Danio rerio cab39, Calcium-binding protein 39

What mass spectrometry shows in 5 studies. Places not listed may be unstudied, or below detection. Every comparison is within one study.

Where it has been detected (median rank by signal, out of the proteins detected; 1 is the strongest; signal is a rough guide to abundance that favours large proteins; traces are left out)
PAC2 cells | #2000 of 6400 (1 study)
sperm | #2700 of 4700 (1 study)
larval trunk | #3300 of 6800 (1 study)
atrium | #3700 of 5300 (1 study)
embryo | #4600 of 7700 (1 study)

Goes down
day 14 (stationary phase) vs day 8 (exponential phase), in zebrafish PAC2 embryonic cell line cultured cells: 1.6x (n=4)
day 28 (late stationary phase) vs day 4 (early exponential phase), in zebrafish PAC2 embryonic cell line cultured cells: 1.7x (n=3)